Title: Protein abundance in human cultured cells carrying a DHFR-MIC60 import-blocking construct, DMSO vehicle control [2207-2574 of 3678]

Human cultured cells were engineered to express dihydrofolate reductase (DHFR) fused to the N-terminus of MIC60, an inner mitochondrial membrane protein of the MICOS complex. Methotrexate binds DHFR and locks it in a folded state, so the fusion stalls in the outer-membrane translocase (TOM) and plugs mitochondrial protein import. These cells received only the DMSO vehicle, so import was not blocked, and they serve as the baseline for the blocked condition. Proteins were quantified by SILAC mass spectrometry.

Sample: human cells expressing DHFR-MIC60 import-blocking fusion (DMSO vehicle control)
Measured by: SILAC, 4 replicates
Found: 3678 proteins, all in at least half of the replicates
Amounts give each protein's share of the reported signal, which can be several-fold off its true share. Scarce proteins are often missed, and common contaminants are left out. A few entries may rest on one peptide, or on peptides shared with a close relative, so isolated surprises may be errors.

rank,symbol,accession,name,abundance (ppm)
2207,TPM4,P67936,Tropomyosin alpha-4 chain,16
2208,ADAM15,Q13444,Disintegrin and metalloproteinase domain-containing protein 15,16
2209,MPV17L2,Q567V2,Mpv17-like protein 2,16
2210,MTCL1,Q9Y4B5,Microtubule cross-linking factor 1,16
2211,SYNE2,Q8WXH0,Nesprin-2,16
2212,PGAM1,P18669,Phosphoglycerate mutase 1,16
2213,LRRC8E,Q6NSJ5,Volume-regulated anion channel subunit LRRC8E,16
2214,BAX,Q07812,Apoptosis regulator BAX,16
2215,VPS16,Q9H269,Vacuolar protein sorting-associated protein 16 homolog,16
2216,NOP16,Q9Y3C1,Nucleolar protein 16,16
2217,MAP7D1,Q3KQU3,MAP7 domain-containing protein 1,16
2218,CTBP2,P56545,C-terminal-binding protein 2,16
2219,EDF1,O60869,Endothelial differentiation-related factor 1,16
2220,TTC17,Q96AE7,Tetratricopeptide repeat protein 17,16
2221,TMEM87A,Q8NBN3,Transmembrane protein 87A,16
2222,MRPL16,Q9NX20,Large ribosomal subunit protein uL16m,16
2223,FLNC,Q14315,Filamin-C,16
2224,PIGO,Q8TEQ8,"GPI ethanolamine phosphate transferase 3, catalytic subunit",16
2225,SPG21,Q9NZD8,Maspardin,16
2226,FHL2,Q14192,Four and a half LIM domains protein 2,16
2227,EFHD1,Q9BUP0,EF-hand domain-containing protein D1,16
2228,MRPS24,Q96EL2,Small ribosomal subunit protein uS3m,16
2229,DIAPH3,Q9NSV4,Protein diaphanous homolog 3,16
2230,UBE2Q1,Q7Z7E8,Ubiquitin-conjugating enzyme E2 Q1,16
2231,SLC30A5,Q8TAD4,Proton-coupled zinc antiporter SLC30A5,16
2232,PPP2CB,P62714,Serine/threonine-protein phosphatase 2A catalytic subunit beta isoform,16
2233,MRPL18,Q9H0U6,Large ribosomal subunit protein uL18m,16
2234,OGT,O15294,UDP-N-acetylglucosamine--peptide N-acetylglucosaminyltransferase 110 kDa subunit,16
2235,AFDN,P55196,Afadin,15
2236,NDUFAF1,Q9Y375,"Complex I intermediate-associated protein 30, mitochondrial",15
2237,MSTO1,Q9BUK6,Protein misato homolog 1,15
2238,CUL2,Q13617,Cullin-2,15
2239,WDR43,Q15061,WD repeat-containing protein 43,15
2240,CTDSPL,O15194,CTD small phosphatase-like protein,15
2241,ABLIM1,O14639,Actin-binding LIM protein 1,15
2242,NDUFAB1,O14561,"Acyl carrier protein, mitochondrial",15
2243,SF3B4,Q15427,Splicing factor 3B subunit 4,15
2244,TRUB2,O95900,"Pseudouridylate synthase TRUB2, mitochondrial",15
2245,TYSND1,Q2T9J0,Peroxisomal leader peptide-processing protease,15
2246,UCHL5,Q9Y5K5,Ubiquitin carboxyl-terminal hydrolase isozyme L5,15
2247,ARF5,P84085,ADP-ribosylation factor 5,15
2248,ECHDC1,Q9NTX5,Ethylmalonyl-CoA decarboxylase,15
2249,BIRC6,Q9NR09,Dual E2 ubiquitin-conjugating enzyme/E3 ubiquitin-protein ligase BIRC6,15
2250,NASP,P49321,Nuclear autoantigenic sperm protein,15
2251,EPN1,Q9Y6I3,Epsin-1,15
2252,BCKDK,O14874,Branched-chain alpha-ketoacid dehydrogenase kinase,15
2253,NELFB,Q8WX92,Negative elongation factor B,15
2254,DAGLB,Q8NCG7,Diacylglycerol lipase-beta,15
2255,DHX16,O60231,Pre-mRNA-splicing factor ATP-dependent RNA helicase DHX16,15
2256,NHSL3,Q9P206,NHS-like protein 3,15
2257,PARK7,Q99497,Parkinson disease protein 7,15
2258,EOGT,Q5NDL2,EGF domain-specific O-linked N-acetylglucosamine transferase,15
2259,FEM1B,Q9UK73,Protein fem-1 homolog B,15
2260,GLMN,Q92990,Glomulin,15
2261,DNAJC2,Q99543,DnaJ homolog subfamily C member 2,15
2262,POLA1,P09884,DNA polymerase alpha catalytic subunit,15
2263,RETREG3,Q86VR2,Reticulophagy regulator 3,15
2264,DCP1A,Q9NPI6,mRNA-decapping enzyme 1A,15
2265,TUBB6,Q9BUF5,Tubulin beta-6 chain,15
2266,XPOT,O43592,Exportin-T,15
2267,VPS13B,Q7Z7G8,Intermembrane lipid transfer protein VPS13B,15
2268,RAB4A,P20338,Ras-related protein Rab-4A,15
2269,PRKAR1A,P10644,cAMP-dependent protein kinase type I-alpha regulatory subunit,15
2270,DHX57,Q6P158,Putative ATP-dependent RNA helicase DHX57,15
2271,VMP1,Q96GC9,Vacuole membrane protein 1,15
2272,PAIP1,Q9H074,Polyadenylate-binding protein-interacting protein 1,15
2273,ZDHHC13,Q8IUH4,Palmitoyltransferase ZDHHC13,15
2274,NUDT9,Q9BW91,"ADP-ribose pyrophosphatase, mitochondrial",15
2275,PCYOX1L,Q8NBM8,Prenylcysteine oxidase 1-like,15
2276,SPNS1,Q9H2V7,Protein spinster homolog 1,15
2277,PAF1,Q8N7H5,RNA polymerase II-associated factor 1 homolog,15
2278,SURF1,Q15526,Surfeit locus protein 1,15
2279,CHLSN,Q9BRJ6,Protein cholesin,14
2280,MRPL40,Q9NQ50,Large ribosomal subunit protein mL40,14
2281,TMEM115,Q12893,Transmembrane protein 115,14
2282,SYAP1,Q96A49,Synapse-associated protein 1,14
2283,KLC1,Q07866,Kinesin light chain 1,14
2284,GTF3C3,Q9Y5Q9,General transcription factor 3C polypeptide 3,14
2285,SNX5,Q9Y5X3,Sorting nexin-5,14
2286,NT5DC2,Q9H857,5'-nucleotidase domain-containing protein 2,14
2287,HIP1,O00291,Huntingtin-interacting protein 1,14
2288,PSMA4,P25789,Proteasome subunit alpha type-4,14
2289,TPM2,P07951,Tropomyosin beta chain,14
2290,AP1B1,Q10567,AP-1 complex subunit beta-1,14
2291,CSNK1A1,P48729,Casein kinase I isoform alpha,14
2292,ARHGAP21,Q5T5U3,Rho GTPase-activating protein 21,14
2293,SRSF10,O75494,Serine/arginine-rich splicing factor 10,14
2294,NDUFB4,O95168,NADH dehydrogenase [ubiquinone] 1 beta subcomplex subunit 4,14
2295,RUFY1,Q96T51,RUN and FYVE domain-containing protein 1,14
2296,SLC20A2,Q08357,Sodium-dependent phosphate transporter 2,14
2297,ADRM1,Q16186,Proteasomal ubiquitin receptor ADRM1,14
2298,NELFA,Q9H3P2,Negative elongation factor A,14
2299,TES,Q9UGI8,Testin,14
2300,XRN1,Q8IZH2,5'-3' exoribonuclease 1,14
2301,CELF1,Q92879,CUGBP Elav-like family member 1,14
2302,MRPS18A,Q9NVS2,Large ribosomal subunit protein mL66,14
2303,GTF3C1,Q12789,General transcription factor 3C polypeptide 1,14
2304,RAPH1,Q70E73,Ras-associated and pleckstrin homology domains-containing protein 1,14
2305,PABPN1,Q86U42,Polyadenylate-binding protein 2,14
2306,TOR3A,Q9H497,Torsin-3A,14
2307,PLCB3,Q01970,"1-phosphatidylinositol 4,5-bisphosphate phosphodiesterase beta-3",14
2308,GNAI1,P63096,Guanine nucleotide-binding protein G(i) subunit alpha-1,14
2309,RAB23,Q9ULC3,Ras-related protein Rab-23,14
2310,CLU,P10909,Clusterin,14
2311,IGF1R,P08069,Insulin-like growth factor 1 receptor,14
2312,UBQLN2,Q9UHD9,Ubiquilin-2,14
2313,ZFYVE16,Q7Z3T8,Zinc finger FYVE domain-containing protein 16,14
2314,KDM3B,Q7LBC6,Lysine-specific demethylase 3B,14
2315,CNOT9,Q92600,CCR4-NOT transcription complex subunit 9,14
2316,GDAP2,Q9NXN4,Ganglioside-induced differentiation-associated protein 2,14
2317,PPA1,Q15181,Inorganic pyrophosphatase,14
2318,FAM210A,Q96ND0,Protein FAM210A,14
2319,MGME1,Q9BQP7,Mitochondrial genome maintenance exonuclease 1,14
2320,VTI1B,Q9UEU0,Vesicle transport through interaction with t-SNAREs homolog 1B,14
2321,UBE2T,Q9NPD8,Ubiquitin-conjugating enzyme E2 T,14
2322,FUCA2,Q9BTY2,Plasma alpha-L-fucosidase,14
2323,RAB12,Q6IQ22,Ras-related protein Rab-12,14
2324,DRAP1,Q14919,Dr1-associated corepressor,14
2325,ICMT,O60725,Protein-S-isoprenylcysteine O-methyltransferase,14
2326,NEXN,Q0ZGT2,Nexilin,14
2327,MAN1A2,O60476,"Mannosyl-oligosaccharide 1,2-alpha-mannosidase IB",14
2328,ARAF,P10398,Serine/threonine-protein kinase A-Raf,14
2329,KGD4,P82909,Alpha-ketoglutarate dehydrogenase component 4,14
2330,SPAG9,O60271,C-Jun-amino-terminal kinase-interacting protein 4,14
2331,CHD1L,Q86WJ1,Chromodomain-helicase-DNA-binding protein 1-like,13
2332,UBE2I,P63279,SUMO-conjugating enzyme UBC9,13
2333,PAM16,Q9Y3D7,Mitochondrial import inner membrane translocase subunit TIM16,13
2334,GFM2,Q969S9,"Ribosome-releasing factor 2, mitochondrial",13
2335,NFKB2,Q00653,Nuclear factor NF-kappa-B p100 subunit,13
2336,POGLUT1,Q8NBL1,Protein O-glucosyltransferase 1,13
2337,NIPBL,Q6KC79,Nipped-B-like protein,13
2338,SLC9A6,Q92581,Sodium/hydrogen exchanger 6,13
2339,CBR1,P16152,Carbonyl reductase [NADPH] 1,13
2340,ZC3H18,Q86VM9,Zinc finger CCCH domain-containing protein 18,13
2341,SORD,Q00796,Sorbitol dehydrogenase,13
2342,UTP6,Q9NYH9,U3 small nucleolar RNA-associated protein 6 homolog,13
2343,TBC1D15,Q8TC07,TBC1 domain family member 15,13
2344,IK,Q13123,Protein Red,13
2345,PISD,Q9UG56,"Phosphatidylserine decarboxylase proenzyme, mitochondrial",13
2346,LMBRD2,Q68DH5,G-protein coupled receptor-associated protein LMBRD2,13
2347,EPB41L5,Q9HCM4,Band 4.1-like protein 5,13
2348,SLC17A5,Q9NRA2,Sialin,13
2349,TIMM29,Q9BSF4,Mitochondrial import inner membrane translocase subunit Tim29,13
2350,SNRNP40,Q96DI7,U5 small nuclear ribonucleoprotein 40 kDa protein,13
2351,PLXNA1,Q9UIW2,Plexin-A1,13
2352,UHRF1,Q96T88,E3 ubiquitin-protein ligase UHRF1,13
2353,RNPS1,Q15287,RNA-binding protein with serine-rich domain 1,13
2354,RBM3,P98179,RNA-binding protein 3,13
2355,CCDC134,Q9H6E4,Coiled-coil domain-containing protein 134,13
2356,MT-ND2,P03891,NADH-ubiquinone oxidoreductase chain 2,13
2357,CPSF1,Q10570,Cleavage and polyadenylation specificity factor subunit 1,13
2358,RHBDD2,Q6NTF9,Rhomboid domain-containing protein 2,13
2359,PRPF6,O94906,Pre-mRNA-processing factor 6,13
2360,VPS4A,Q9UN37,Vacuolar protein sorting-associated protein 4A,13
2361,TMEM237,Q96Q45,Transmembrane protein 237,13
2362,ITGAE,P38570,Integrin alpha-E,13
2363,SELENOS,Q9BQE4,Selenoprotein S,13
2364,DHX8,Q14562,ATP-dependent RNA helicase DHX8,13
2365,FECH,P22830,"Ferrochelatase, mitochondrial",13
2366,WDR18,Q9BV38,WD repeat-containing protein 18,13
2367,ALDH1L2,Q3SY69,Mitochondrial 10-formyltetrahydrofolate dehydrogenase,13
2368,RAD23B,P54727,UV excision repair protein RAD23 homolog B,13
2369,PXMP2,Q9NR77,Peroxisomal membrane protein 2,13
2370,UTP18,Q9Y5J1,U3 small nucleolar RNA-associated protein 18 homolog,13
2371,PCMT1,P22061,Protein-L-isoaspartate(D-aspartate) O-methyltransferase,13
2372,USP14,P54578,Ubiquitin carboxyl-terminal hydrolase 14,13
2373,ELOVL5,Q9NYP7,Very long chain fatty acid elongase 5,13
2374,CAV2,P51636,Caveolin-2,13
2375,YTHDF3,Q7Z739,YTH domain-containing family protein 3,13
2376,S100A11,P31949,Protein S100-A11,13
2377,MMS19,Q96T76,MMS19 nucleotide excision repair protein homolog,13
2378,GPAM,Q9HCL2,"Glycerol-3-phosphate acyltransferase 1, mitochondrial",13
2379,LSM3,P62310,U6 snRNA-associated Sm-like protein LSm3,13
2380,TLN2,Q9Y4G6,Talin-2,13
2381,POLD1,P28340,DNA polymerase delta catalytic subunit,13
2382,POLR2E,P19388,"DNA-directed RNA polymerases I, II, and III subunit RPABC1",13
2383,BCAT2,O15382,"Branched-chain-amino-acid aminotransferase, mitochondrial",13
2384,RARS2,Q5T160,"Probable arginine--tRNA ligase, mitochondrial",13
2385,UGT8,Q16880,2-hydroxyacylsphingosine 1-beta-galactosyltransferase,13
2386,STUB1,Q9UNE7,E3 ubiquitin-protein ligase CHIP,13
2387,COBL,O75128,Protein cordon-bleu,13
2388,VKORC1,Q9BQB6,Vitamin K epoxide reductase complex subunit 1,13
2389,MYO19,Q96H55,Unconventional myosin-XIX,13
2390,LTN1,O94822,E3 ubiquitin-protein ligase listerin,13
2391,EFR3B,Q9Y2G0,Protein EFR3 homolog B,13
2392,SLC12A6,Q9UHW9,Solute carrier family 12 member 6,13
2393,TTC13,Q8NBP0,Tetratricopeptide repeat protein 13,12
2394,DBNL,Q9UJU6,Drebrin-like protein,12
2395,GSR,P00390,"Glutathione reductase, mitochondrial",12
2396,CNNM2,Q9H8M5,Metal transporter CNNM2,12
2397,SLC25A33,Q9BSK2,Solute carrier family 25 member 33,12
2398,RBM4,Q9BWF3,RNA-binding protein 4,12
2399,DNAJC16,Q9Y2G8,DnaJ homolog subfamily C member 16,12
2400,SCAP,Q12770,Sterol regulatory element-binding protein cleavage-activating protein,12
2401,ADSL,P30566,Adenylosuccinate lyase,12
2402,MRM1,Q6IN84,"rRNA methyltransferase 1, mitochondrial",12
2403,RIF1,Q5UIP0,Telomere-associated protein RIF1,12
2404,CD99L2,Q8TCZ2,CD99 antigen-like protein 2,12
2405,EXD2,Q9NVH0,Exonuclease 3'-5' domain-containing protein 2,12
2406,WDR12,Q9GZL7,Ribosome biogenesis protein WDR12,12
2407,NF2,P35240,Merlin,12
2408,LAP3,P28838,Cytosol aminopeptidase,12
2409,VEZT,Q9HBM0,Vezatin,12
2410,POLR2A,P24928,DNA-directed RNA polymerase II subunit RPB1,12
2411,PIP4P1,Q86T03,"Type 1 phosphatidylinositol 4,5-bisphosphate 4-phosphatase",12
2412,IPO11,Q9UI26,Importin-11,12
2413,NEO1,Q92859,Neogenin,12
2414,KPNA6,O60684,Importin subunit alpha-7,12
2415,ARHGDIA,P52565,Rho GDP-dissociation inhibitor 1,12
2416,HERC2,O95714,E3 ubiquitin-protein ligase HERC2,12
2417,TUBAL3,A6NHL2,Tubulin alpha chain-like 3,12
2418,PRKACA,P17612,cAMP-dependent protein kinase catalytic subunit alpha,12
2419,CLIC1,O00299,Chloride intracellular channel protein 1,12
2420,TM7SF3,Q9NS93,Transmembrane 7 superfamily member 3,12
2421,GTF2F1,P35269,General transcription factor IIF subunit 1,12
2422,FRYL,O94915,Protein furry homolog-like,12
2423,FNBP1L,Q5T0N5,Formin-binding protein 1-like,12
2424,EXOC2,Q96KP1,Exocyst complex component 2,12
2425,TAF15,Q92804,TATA-binding protein-associated factor 2N,12
2426,HTATSF1,O43719,17S U2 SnRNP complex component HTATSF1,12
2427,LUC7L,Q9NQ29,Putative RNA-binding protein Luc7-like 1,12
2428,INPPL1,O15357,"Phosphatidylinositol 3,4,5-trisphosphate 5-phosphatase 2",12
2429,WDR7,Q9Y4E6,WD repeat-containing protein 7,12
2430,TMEM192,Q8IY95,Transmembrane protein 192,12
2431,RTCA,O00442,RNA 3'-terminal phosphate cyclase,12
2432,RCC1L,Q96I51,RCC1-like G exchanging factor-like protein,12
2433,OSGEPL1,Q9H4B0,"tRNA N6-adenosine threonylcarbamoyltransferase, mitochondrial",12
2434,RAB27B,O00194,Ras-related protein Rab-27B,12
2435,DGAT1,O75907,Diacylglycerol O-acyltransferase 1,12
2436,NUP43,Q8NFH3,Nucleoporin Nup43,12
2437,MRPS11,P82912,Small ribosomal subunit protein uS11m,12
2438,SMARCC1,Q92922,SWI/SNF complex subunit SMARCC1,12
2439,PRMT1,Q99873,Protein arginine N-methyltransferase 1,12
2440,KRTCAP2,Q8N6L1,Dolichyl-diphosphooligosaccharide--protein glycosyltransferase subunit KCP2,12
2441,RABGAP1,Q9Y3P9,Rab GTPase-activating protein 1,12
2442,TMBIM6,P55061,Bax inhibitor 1,12
2443,DDX56,Q9NY93,Probable ATP-dependent RNA helicase DDX56,12
2444,TGFBR3,Q03167,Transforming growth factor beta receptor type 3,12
2445,MCTP2,Q6DN12,Multiple C2 and transmembrane domain-containing protein 2,11
2446,DPY19L1,Q2PZI1,Protein C-mannosyl-transferase DPY19L1,11
2447,IL6ST,P40189,Interleukin-6 receptor subunit beta,11
2448,EFR3A,Q14156,Protein EFR3 homolog A,11
2449,MRM3,Q9HC36,"rRNA methyltransferase 3, mitochondrial",11
2450,ESRP2,Q9H6T0,Epithelial splicing regulatory protein 2,11
2451,STX10,O60499,Syntaxin-10,11
2452,SFXN4,Q6P4A7,Sideroflexin-4,11
2453,BRAT1,Q6PJG6,Integrator complex assembly factor BRAT1,11
2454,PIP4K2C,Q8TBX8,Phosphatidylinositol 5-phosphate 4-kinase type-2 gamma,11
2455,FZD6,O60353,Frizzled-6,11
2456,GUSB,P08236,Beta-glucuronidase,11
2457,KLHL13,Q9P2N7,Kelch-like protein 13,11
2458,UFC1,Q9Y3C8,Ubiquitin-fold modifier-conjugating enzyme 1,11
2459,TBC1D4,O60343,TBC1 domain family member 4,11
2460,PSMD14,O00487,26S proteasome non-ATPase regulatory subunit 14,11
2461,KIRREL1,Q96J84,Kin of IRRE-like protein 1,11
2462,ROCK1,Q13464,Rho-associated protein kinase 1,11
2463,TRIP10,Q15642,Cdc42-interacting protein 4,11
2464,ENDOD1,O94919,Endonuclease domain-containing 1 protein,11
2465,ZFPL1,O95159,Zinc finger protein-like 1,11
2466,NARS2,Q96I59,Asparaginyl-tRNA synthetase,11
2467,DYNC1LI2,O43237,Cytoplasmic dynein 1 light intermediate chain 2,11
2468,PGM1,P36871,Phosphoglucomutase-1,11
2469,SAR1B,Q9Y6B6,Small COPII coat GTPase SAR1B,11
2470,KANK2,Q63ZY3,KN motif and ankyrin repeat domain-containing protein 2,11
2471,LRCH3,Q96II8,DISP complex protein LRCH3,11
2472,TRAPPC5,Q8IUR0,Trafficking protein particle complex subunit 5,11
2473,HERC4,Q5GLZ8,Probable E3 ubiquitin-protein ligase HERC4,11
2474,MRPL27,Q9P0M9,Large ribosomal subunit protein bL27m,11
2475,FAM98B,Q52LJ0,Protein FAM98B,11
2476,ARFGAP2,Q8N6H7,ADP-ribosylation factor GTPase-activating protein 2,11
2477,TIMM8A,O60220,Mitochondrial import inner membrane translocase subunit Tim8 A,11
2478,TMEM126B,Q8IUX1,"Complex I assembly factor TMEM126B, mitochondrial",11
2479,USP19,O94966,Ubiquitin carboxyl-terminal hydrolase 19,11
2480,ARFIP2,P53365,Arfaptin-2,11
2481,PEX5,P50542,Peroxisomal targeting signal 1 receptor,11
2482,TNPO2,O14787,Transportin-2,11
2483,MRPL43,Q8N983,Large ribosomal subunit protein mL43,11
2484,AHCYL2,Q96HN2,Adenosylhomocysteinase 3,11
2485,TSG101,Q99816,Tumor susceptibility gene 101 protein,11
2486,PPME1,Q9Y570,Protein phosphatase methylesterase 1,11
2487,ANKHD1,Q8IWZ3,Ankyrin repeat and KH domain-containing protein 1,11
2488,NCAPD3,P42695,Condensin-2 complex subunit D3,11
2489,RAB8B,Q92930,Ras-related protein Rab-8B,11
2490,SLC29A2,Q14542,Equilibrative nucleoside transporter 2,11
2491,NOC4L,Q9BVI4,Nucleolar complex protein 4 homolog,11
2492,INSR,P06213,Insulin receptor,11
2493,KDM1A,O60341,Lysine-specific histone demethylase 1A,11
2494,AAK1,Q2M2I8,AP2-associated protein kinase 1,11
2495,ANO10,Q9NW15,Anoctamin-10,11
2496,NAA15,Q9BXJ9,"N-alpha-acetyltransferase 15, NatA auxiliary subunit",11
2497,PLXND1,Q9Y4D7,Plexin-D1,11
2498,CEP170,Q5SW79,Centrosomal protein of 170 kDa,11
2499,TMBIM1,Q969X1,Protein lifeguard 3,11
2500,TXNL1,O43396,Thioredoxin-like protein 1,11
2501,TMEM147,Q9BVK8,BOS complex subunit TMEM147,11
2502,TRIM32,Q13049,E3 ubiquitin-protein ligase TRIM32,11
2503,RETREG2,Q8NC44,Reticulophagy regulator 2,11
2504,MAD1L1,Q9Y6D9,Mitotic spindle assembly checkpoint protein MAD1,11
2505,EIF2AK3,Q9NZJ5,Eukaryotic translation initiation factor 2-alpha kinase 3,11
2506,SLC30A6,Q6NXT4,Zinc transporter 6,11
2507,PDZD8,Q8NEN9,PDZ domain-containing protein 8,10
2508,XPO7,Q9UIA9,Exportin-7,10
2509,STIM2,Q9P246,Stromal interaction molecule 2,10
2510,PAFAH1B1,P43034,Platelet-activating factor acetylhydrolase IB subunit beta,10
2511,MRPL14,Q6P1L8,Large ribosomal subunit protein uL14m,10
2512,MAT2A,P31153,S-adenosylmethionine synthase isoform type-2,10
2513,WDR74,Q6RFH5,WD repeat-containing protein 74,10
2514,ATP6V1H,Q9UI12,V-type proton ATPase subunit H,10
2515,CERS5,Q8N5B7,Ceramide synthase 5,10
2516,RAB33B,Q9H082,Ras-related protein Rab-33B,10
2517,DHX38,Q92620,Pre-mRNA-splicing factor ATP-dependent RNA helicase PRP16,10
2518,MIX23,Q4VC31,Protein MIX23,10
2519,ELMOD2,Q8IZ81,ELMO domain-containing protein 2,10
2520,MIPEP,Q99797,Mitochondrial intermediate peptidase,10
2521,ASCC3,Q8N3C0,Activating signal cointegrator 1 complex subunit 3,10
2522,CYP51A1,Q16850,Lanosterol 14-alpha demethylase,10
2523,DDX54,Q8TDD1,ATP-dependent RNA helicase DDX54,10
2524,PPFIBP1,Q86W92,Liprin-beta-1,10
2525,CDC16,Q13042,Cell division cycle protein 16 homolog,10
2526,MINK1,Q8N4C8,Misshapen-like kinase 1,10
2527,NAA25,Q14CX7,"N-alpha-acetyltransferase 25, NatB auxiliary subunit",10
2528,SELENOI,Q9C0D9,Ethanolaminephosphotransferase 1,10
2529,RPAP3,Q9H6T3,RNA polymerase II-associated protein 3,10
2530,PCCB,P05166,"Propionyl-CoA carboxylase beta chain, mitochondrial",10
2531,SUB1,P53999,Activated RNA polymerase II transcriptional coactivator p15,10
2532,DHRS1,Q96LJ7,Dehydrogenase/reductase SDR family member 1,10
2533,TNFSF9,P41273,Tumor necrosis factor ligand superfamily member 9,10
2534,GPAT4,Q86UL3,Glycerol-3-phosphate acyltransferase 4,10
2535,DAZAP1,Q96EP5,DAZ-associated protein 1,10
2536,CTR9,Q6PD62,RNA polymerase-associated protein CTR9 homolog,10
2537,FAM3A,P98173,Protein FAM3A,10
2538,NACC1,Q96RE7,Nucleus accumbens-associated protein 1,10
2539,APOBEC3C,Q9NRW3,DNA dC->dU-editing enzyme APOBEC-3C,10
2540,GATAD2B,Q8WXI9,Transcriptional repressor p66-beta,10
2541,TM9SF1,O15321,Transmembrane 9 superfamily member 1,10
2542,SQLE,Q14534,Squalene monooxygenase,10
2543,PSEN2,P49810,Presenilin-2,10
2544,NR3C1,P04150,Glucocorticoid receptor,10
2545,GRHPR,Q9UBQ7,Glyoxylate reductase/hydroxypyruvate reductase,10
2546,NOMO1,Q15155,BOS complex subunit NOMO1,9.9
2547,CNOT11,Q9UKZ1,CCR4-NOT transcription complex subunit 11,9.9
2548,GALNT1,Q10472,Polypeptide N-acetylgalactosaminyltransferase 1,9.9
2549,NOL6,Q9H6R4,Nucleolar protein 6,9.9
2550,GTPBP3,Q969Y2,"5-taurinomethyluridine-[tRNA] synthase subunit GTPB3, mitochondrial",9.9
2551,TANC1,Q9C0D5,Protein TANC1,9.9
2552,PRPF31,Q8WWY3,U4/U6 small nuclear ribonucleoprotein Prp31,9.8
2553,RPAP2,Q8IXW5,Putative RNA polymerase II subunit B1 CTD phosphatase RPAP2,9.8
2554,NAGA,P17050,Alpha-N-acetylgalactosaminidase,9.8
2555,EDC3,Q96F86,Enhancer of mRNA-decapping protein 3,9.8
2556,IPO8,O15397,Importin-8,9.8
2557,ZRANB2,O95218,Zinc finger Ran-binding domain-containing protein 2,9.7
2558,DNAJB6,O75190,DnaJ homolog subfamily B member 6,9.7
2559,USP5,P45974,Ubiquitin carboxyl-terminal hydrolase 5,9.7
2560,HERPUD1,Q15011,Homocysteine-responsive endoplasmic reticulum-resident ubiquitin-like domain member 1 protein,9.7
2561,PEX6,Q13608,Peroxisomal ATPase PEX6,9.7
2562,MELTF,P08582,Melanotransferrin,9.6
2563,EPN2,O95208,Epsin-2,9.6
2564,AQR,O60306,RNA helicase aquarius,9.6
2565,SDF2,Q99470,Stromal cell-derived factor 2,9.6
2566,RNF2,Q99496,E3 ubiquitin-protein ligase RING2,9.6
2567,FBLN1,P23142,Fibulin-1,9.5
2568,HLA-B,P01889,"HLA class I histocompatibility antigen, B alpha chain",9.5
2569,CD81,P60033,CD81 antigen,9.5
2570,LSM14A,Q8ND56,Protein LSM14 homolog A,9.5
2571,ZNF10,P21506,Zinc finger protein 10,9.5
2572,EXT2,Q93063,Exostosin-2,9.5
2573,GDAP1,Q8TB36,Ganglioside-induced differentiation-associated protein 1,9.5
2574,KPNA4,O00629,Importin subunit alpha-3,9.4